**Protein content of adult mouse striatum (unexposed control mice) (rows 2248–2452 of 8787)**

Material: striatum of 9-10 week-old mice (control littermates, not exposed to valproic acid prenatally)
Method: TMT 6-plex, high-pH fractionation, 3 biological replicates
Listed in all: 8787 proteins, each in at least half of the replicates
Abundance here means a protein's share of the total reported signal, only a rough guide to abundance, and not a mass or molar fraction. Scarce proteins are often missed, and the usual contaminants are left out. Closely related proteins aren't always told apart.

2248. Slc25a46, Mitochondrial outer membrane protein SLC25A46 — 0.011%
2249. Arl6ip5, PRA1 family protein 3 — 0.011%
2250. Jmy, Junction-mediating and -regulatory protein — 0.011%
2251. Rbm15, RNA-binding protein 15 — 0.011%
2252. Wdr91, WD repeat-containing protein 91 — 0.011%
2253. Ppp1ca, Serine/threonine-protein phosphatase PP1-alpha catalytic subunit — 0.011%
2254. Amer2, APC membrane recruitment protein 2 — 0.011%
2255. Hdac5, Histone deacetylase 5 — 0.011%
2256. Sema7a, Semaphorin-7A — 0.011%
2257. Zc3h15, Zinc finger CCCH domain-containing protein 15 — 0.011%
2258. Wdr13, WD repeat-containing protein 13 — 0.011%
2259. Eml4, Echinoderm microtubule-associated protein-like 4 — 0.011%
2260. Cadm4, Cell adhesion molecule 4 — 0.011%
2261. Grid1, Glutamate receptor ionotropic, delta-1 — 0.011%
2262. Atp1b3, Sodium/potassium-transporting ATPase subunit beta-3 — 0.011%
2263. Chmp2a, Charged multivesicular body protein 2a — 0.011%
2264. Arhgap25, Rho GTPase-activating protein 25 — 0.011%
2265. Syt3, Synaptotagmin-3 — 0.011%
2266. Lnpep, Leucyl-cystinyl aminopeptidase — 0.011%
2267. Tmcc1, Transmembrane and coiled-coil domains protein 1 — 0.011%
2268. Hebp1, Heme-binding protein 1 — 0.011%
2269. Glrx3, Glutaredoxin-3 — 0.011%
2270. Specc1l, Cytospin-A — 0.011%
2271. Limd2, LIM domain-containing protein 2 — 0.011%
2272. Pitpnb, Phosphatidylinositol transfer protein beta isoform — 0.011%
2273. Mtus2, Microtubule-associated tumor suppressor candidate 2 homolog — 0.011%
2274. Rad23b, UV excision repair protein RAD23 homolog B — 0.011%
2275. Gng13, Guanine nucleotide-binding protein G(I)/G(S)/G(O) subunit gamma-13 — 0.011%
2276. Gas7, Growth arrest-specific protein 7 — 0.011%
2277. Mios, GATOR2 complex protein MIOS — 0.011%
2278. Sash1, SAM and SH3 domain-containing protein 1 — 0.011%
2279. Wipf2, WAS/WASL-interacting protein family member 2 — 0.011%
2280. Kcnq5, Potassium voltage-gated channel subfamily KQT member 5 — 0.011%
2281. Clybl, Citramalyl-CoA lyase, mitochondrial — 0.011%
2282. Tst, Thiosulfate sulfurtransferase — 0.011%
2283. Pde4dip, Myomegalin — 0.011%
2284. Brk1, Protein BRICK1 — 0.011%
2285. Carmil1, F-actin-uncapping protein LRRC16A — 0.011%
2286. Slc4a3, Anion exchange protein 3 — 0.011%
2287. Stt3a, Dolichyl-diphosphooligosaccharide--protein glycosyltransferase subunit STT3A — 0.011%
2288. Ppip5k1, Inositol hexakisphosphate and diphosphoinositol-pentakisphosphate kinase 1 — 0.011%
2289. Ahctf1, Protein ELYS — 0.011%
2290. Otud7a, OTU domain-containing protein 7A — 0.011%
2291. Gaa, Lysosomal alpha-glucosidase — 0.011%
2292. Bcar1, Breast cancer anti-estrogen resistance protein 1 — 0.011%
2293. Ndufb7, NADH dehydrogenase [ubiquinone] 1 beta subcomplex subunit 7 — 0.011%
2294. Hdgfl2, Hepatoma-derived growth factor-related protein 2 — 0.011%
2295. Syt2, Synaptotagmin-2 — 0.011%
2296. Gabra2, Gamma-aminobutyric acid receptor subunit alpha-2 — 0.011%
2297. Ndufv3, NADH dehydrogenase [ubiquinone] flavoprotein 3, mitochondrial — 0.011%
2298. Mrps27, Small ribosomal subunit protein mS27 — 0.011%
2299. Tgm2, Protein-glutamine gamma-glutamyltransferase 2 — 0.011%
2300. Nrdc, Nardilysin — 0.011%
2301. Xrn2, 5'-3' exoribonuclease 2 — 0.011%
2302. Cdv3, Protein CDV3 — 0.011%
2303. Vipas39, Spermatogenesis-defective protein 39 homolog — 0.011%
2304. Mrps9, Small ribosomal subunit protein uS9m — 0.011%
2305. Cul4a, Cullin-4A — 0.011%
2306. Tenm3, Teneurin-3 — 0.011%
2307. Sv2c, Synaptic vesicle glycoprotein 2C — 0.011%
2308. Adgrb3, Adhesion G protein-coupled receptor B3 — 0.011%
2309. Dhx57, Putative ATP-dependent RNA helicase DHX57 — 0.011%
2310. Nat10, RNA cytidine acetyltransferase — 0.011%
2311. Sms, Spermine synthase — 0.011%
2312. Ddost, Dolichyl-diphosphooligosaccharide--protein glycosyltransferase 48 kDa subunit — 0.011%
2313. Flad1, FAD synthase — 0.011%
2314. Slc7a14, Solute carrier family 7 member 14 — 0.011%
2315. Lmtk2, Serine/threonine-protein kinase LMTK2 — 0.011%
2316. Grik2, Glutamate receptor ionotropic, kainate 2 — 0.011%
2317. Reep5, Receptor expression-enhancing protein 5 — 0.011%
2318. Cacng8, Voltage-dependent calcium channel gamma-8 subunit — 0.011%
2319. Ubr2, E3 ubiquitin-protein ligase UBR2 — 0.011%
2320. Pfdn6, Prefoldin subunit 6 — 0.011%
2321. Srm, Spermidine synthase — 0.011%
2322. Frmd4a, FERM domain-containing protein 4A — 0.011%
2323. Ndufaf2, NADH dehydrogenase [ubiquinone] 1 alpha subcomplex assembly factor 2 — 0.011%
2324. Ndufa5, NADH dehydrogenase [ubiquinone] 1 alpha subcomplex subunit 5 — 0.011%
2325. Pycr2, Pyrroline-5-carboxylate reductase 2 — 0.011%
2326. Coro2a, Coronin-2A — 0.011%
2327. Rpl29, Large ribosomal subunit protein eL29 — 0.011%
2328. Drg1, Developmentally-regulated GTP-binding protein 1 — 0.011%
2329. Cdc16, Cell division cycle protein 16 homolog — 0.011%
2330. Scn8a, Sodium channel protein type 8 subunit alpha — 0.011%
2331. Vps28, Vacuolar protein sorting-associated protein 28 homolog — 0.011%
2332. Pck2, Phosphoenolpyruvate carboxykinase [GTP], mitochondrial — 0.011%
2333. Ranbp3, Ran-binding protein 3 — 0.011%
2334. Slc25a51, Mitochondrial nicotinamide adenine dinucleotide transporter SLC25A51 — 0.011%
2335. Bltp2, Bridge-like lipid transfer protein family member 2 — 0.011%
2336. Dock11, Dedicator of cytokinesis protein 11 — 0.011%
2337. Snrk, SNF-related serine/threonine-protein kinase — 0.011%
2338. Brinp1, BMP/retinoic acid-inducible neural-specific protein 1 — 0.011%
2339. Eif3i, Eukaryotic translation initiation factor 3 subunit I — 0.011%
2340. Zranb2, Zinc finger Ran-binding domain-containing protein 2 — 0.011%
2341. Mtif2, Translation initiation factor IF-2, mitochondrial — 0.011%
2342. Pacs2, Phosphofurin acidic cluster sorting protein 2 — 0.011%
2343. Rbbp7, Histone-binding protein RBBP7 — 0.011%
2344. Pepd, Xaa-Pro dipeptidase — 0.011%
2345. Manf, Mesencephalic astrocyte-derived neurotrophic factor — 0.011%
2346. Rbm10, RNA-binding protein 10 — 0.011%
2347. Gipc1, PDZ domain-containing protein GIPC1 — 0.011%
2348. Rpl15, Large ribosomal subunit protein eL15 — 0.011%
2349. Nherf2, Na(+)/H(+) exchange regulatory cofactor NHE-RF2 — 0.011%
2350. Mpi, Mannose-6-phosphate isomerase — 0.011%
2351. M6pr, Cation-dependent mannose-6-phosphate receptor — 0.011%
2352. Anxa3, Annexin A3 — 0.011%
2353. Ptpn9, Tyrosine-protein phosphatase non-receptor type 9 — 0.011%
2354. Srp54, Signal recognition particle subunit SRP54 — 0.011%
2355. Ppp2r5a, Serine/threonine-protein phosphatase 2A 56 kDa regulatory subunit alpha isoform — 0.011%
2356. Hdac6, Protein deacetylase HDAC6 — 0.011%
2357. Tmed10, Transmembrane emp24 domain-containing protein 10 — 0.011%
2358. Inpp5j, Phosphatidylinositol 4,5-bisphosphate 5-phosphatase A — 0.011%
2359. Arih1, E3 ubiquitin-protein ligase ARIH1 — 0.011%
2360. Sgsm1, Small G protein signaling modulator 1 — 0.011%
2361. Ctsb, Cathepsin B — 0.011%
2362. Mtmr12, Myotubularin-related protein 12 — 0.011%
2363. Ica1, Islet cell autoantigen 1 — 0.011%
2364. Mtrex, Exosome RNA helicase MTR4 — 0.011%
2365. Slc22a23, Solute carrier family 22 member 23 — 0.011%
2366. Nae1, NEDD8-activating enzyme E1 regulatory subunit — 0.011%
2367. Them4, Acyl-coenzyme A thioesterase THEM4 — 0.011%
2368. Unc80, Protein unc-80 homolog — 0.011%
2369. Rps15a, Small ribosomal subunit protein uS8 — 0.011%
2370. Ccdc92, Coiled-coil domain-containing protein 92 — 0.011%
2371. Nap1l4, Nucleosome assembly protein 1-like 4 — 0.011%
2372. Ewsr1, RNA-binding protein EWS — 0.011%
2373. Ptcd3, Small ribosomal subunit protein mS39 — 0.011%
2374. Sipa1l3, Signal-induced proliferation-associated 1-like protein 3 — 0.011%
2375. Map7, Ensconsin — 0.011%
2376. Nptxr, Neuronal pentraxin receptor — 0.011%
2377. Qki, KH domain-containing RNA-binding protein QKI — 0.011%
2378. Tpd52l2, Tumor protein D54 — 0.011%
2379. Ppif, Peptidyl-prolyl cis-trans isomerase F, mitochondrial — 0.011%
2380. Acat2, Acetyl-CoA acetyltransferase, cytosolic — 0.011%
2381. Pgm2, Phosphopentomutase — 0.011%
2382. Rbm26, RNA-binding protein 26 — 0.011%
2383. Gtf3c1, General transcription factor 3C polypeptide 1 — 0.011%
2384. Crkl, Crk-like protein — 0.011%
2385. Sestd1, SEC14 domain and spectrin repeat-containing protein 1 — 0.011%
2386. Champ1, Chromosome alignment-maintaining phosphoprotein 1 — 0.011%
2387. Reps1, RalBP1-associated Eps domain-containing protein 1 — 0.011%
2388. Cpne1, Copine-1 — 0.011%
2389. Rab24, Ras-related protein Rab-24 — 0.011%
2390. Armc8, Armadillo repeat-containing protein 8 — 0.011%
2391. Eif3d, Eukaryotic translation initiation factor 3 subunit D — 0.011%
2392. Gnpda2, Glucosamine-6-phosphate deaminase 2 — 0.011%
2393. Sec14l2, SEC14-like protein 2 — 0.011%
2394. Csnk1e, Casein kinase I isoform epsilon — 0.011%
2395. Fam98b, Protein FAM98B — 0.011%
2396. Snrpa, U1 small nuclear ribonucleoprotein A — 0.011%
2397. Phkb, Phosphorylase b kinase regulatory subunit beta — 0.011%
2398. Eps8, Epidermal growth factor receptor kinase substrate 8 — 0.011%
2399. Them6, Protein THEM6 — 0.011%
2400. Mmaa, Methylmalonic aciduria type A homolog, mitochondrial — 0.011%
2401. Cyb5b, Cytochrome b5 type B — 0.011%
2402. Gsk3a, Glycogen synthase kinase-3 alpha — 0.011%
2403. Rgs6, Regulator of G-protein signaling 6 — 0.011%
2404. Vps4b, Vacuolar protein sorting-associated protein 4B — 0.011%
2405. Mtmr7, Phosphatidylinositol-3-phosphate phosphatase MTMR7 — 0.011%
2406. Prune1, Exopolyphosphatase PRUNE1 — 0.011%
2407. Chmp2b, Charged multivesicular body protein 2b — 0.011%
2408. Ggt7, Glutathione hydrolase 7 — 0.011%
2409. Ilf2, Interleukin enhancer-binding factor 2 — 0.011%
2410. Dglucy, D-glutamate cyclase, mitochondrial — 0.011%
2411. Nup155, Nuclear pore complex protein Nup155 — 0.011%
2412. Seh1l, Nucleoporin SEH1 — 0.011%
2413. Pdxdc1, Pyridoxal-dependent decarboxylase domain-containing protein 1 — 0.011%
2414. Cdc42ep4, Cdc42 effector protein 4 — 0.011%
2415. Rnf20, E3 ubiquitin-protein ligase BRE1A — 0.01%
2416. Pde1c, Dual specificity calcium/calmodulin-dependent 3',5'-cyclic nucleotide phosphodiesterase 1C — 0.01%
2417. Dpp9, Dipeptidyl peptidase 9 — 0.01%
2418. Hnrnph1, Heterogeneous nuclear ribonucleoprotein H — 0.01%
2419. Bub3, Mitotic checkpoint protein BUB3 — 0.01%
2420. Eci1, Enoyl-CoA delta isomerase 1, mitochondrial — 0.01%
2421. Eif1a, Eukaryotic translation initiation factor 1A — 0.01%
2422. Usp19, Ubiquitin carboxyl-terminal hydrolase 19 — 0.01%
2423. Hsbp1, Heat shock factor-binding protein 1 — 0.01%
2424. Kcnq2, Potassium voltage-gated channel subfamily KQT member 2 — 0.01%
2425. Phldb1, Pleckstrin homology-like domain family B member 1 — 0.01%
2426. Slc30a1, Proton-coupled zinc antiporter SLC30A1 — 0.01%
2427. Jak1, Tyrosine-protein kinase JAK1 — 0.01%
2428. As3mt, Arsenite methyltransferase — 0.01%
2429. Ift122, Intraflagellar transport protein 122 homolog — 0.01%
2430. Matn4, Matrilin-4 — 0.01%
2431. Wbp2, WW domain-binding protein 2 — 0.01%
2432. Ranbp6, Ran-binding protein 6 — 0.01%
2433. Srpra, Signal recognition particle receptor subunit alpha — 0.01%
2434. Eif2a, Eukaryotic translation initiation factor 2A — 0.01%
2435. Ephx2, Bifunctional epoxide hydrolase 2 — 0.01%
2436. Cryab, Alpha-crystallin B chain — 0.01%
2437. Rab3b, Ras-related protein Rab-3B — 0.01%
2438. Sh3glb1, Endophilin-B1 — 0.01%
2439. Blvra, Biliverdin reductase A — 0.01%
2440. Ephb3, Ephrin type-B receptor 3 — 0.01%
2441. Snta1, Alpha-1-syntrophin — 0.01%
2442. Dnajb11, DnaJ homolog subfamily B member 11 — 0.01%
2443. Fam91a1, Protein FAM91A1 — 0.01%
2444. Phka1, Phosphorylase b kinase regulatory subunit alpha, skeletal muscle isoform — 0.01%
2445. Dmwd, Dystrophia myotonica WD repeat-containing protein — 0.01%
2446. Cdk5rap3, CDK5 regulatory subunit-associated protein 3 — 0.01%
2447. Znf326, DBIRD complex subunit ZNF326 — 0.01%
2448. Gmpr, GMP reductase 1 — 0.01%
2449. Gfra2, GDNF family receptor alpha-2 — 0.01%
2450. Cdc5l, Cell division cycle 5-like protein — 0.01%
2451. Lrrc4b, Leucine-rich repeat-containing protein 4B — 0.01%
2452. Smap2, Stromal membrane-associated protein 2 — 0.01%